== Arabidopsis thaliana LSM2 (Sm-like protein LSM2) ==

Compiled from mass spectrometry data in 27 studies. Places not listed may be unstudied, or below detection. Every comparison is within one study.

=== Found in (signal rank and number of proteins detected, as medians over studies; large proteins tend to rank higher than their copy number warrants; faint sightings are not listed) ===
• cultured cells: #1200 of 3500 (3 studies, 310 to 2600)
• root: #1800 of 7600 (3 studies, 1500 to 2500)
• shoot: #1700 of 6000 (3 studies, 1300 to 2700)
• whole plant: #1700 of 4900 (3 studies, 1300 to 2700)
• seed: #2200 of 7800 (1 study)
• seedling: #1900 of 5000 (9 studies, middle half 1800 to 2200)
• cell suspension culture: #2300 of 4800 (1 study)
• leaf: #1800 of 2900 (4 studies, 590 to 2000)

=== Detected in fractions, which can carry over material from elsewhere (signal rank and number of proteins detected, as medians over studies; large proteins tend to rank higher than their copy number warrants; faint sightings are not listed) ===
• cell suspension culture, soluble fraction: #1400 of 6000 (1 study)

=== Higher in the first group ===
• 150 mM NaCl for 2 days vs untreated, in Col-0 — seedlings of Arabidopsis thaliana Col-0 — 2.2x (n=3)

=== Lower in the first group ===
• 48 h white light vs 0 h (etiolated) — whole seedlings of Arabidopsis thaliana Col-0 grown 3 days in the dark — 1.8x (n=3)
• 72 h white light vs 0 h (etiolated) — whole seedlings of Arabidopsis thaliana Col-0 grown 3 days in the dark — 2.1x (n=3)
• 96 h white light vs 0 h (etiolated) — whole seedlings of Arabidopsis thaliana Col-0 grown 3 days in the dark — 2.7x (n=3)

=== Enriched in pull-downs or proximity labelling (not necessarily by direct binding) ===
• AtGRP7 RNA-bait pull-down vs empty beads — pull-downs with beads from nucleoplasmic protein extract of Arabidopsis thaliana — 2.7x (n=4)
• AtGRP7 RNA bait pull-down vs empty beads — AtGRP7 RNA-bait pull-downs from nuclear protein extract of Arabidopsis thaliana seedlings vs empty-bead pull-downs from nuclear protein extract of Arabidopsis thaliana seedlings — quantified only in AtGRP7 RNA bait (n=4)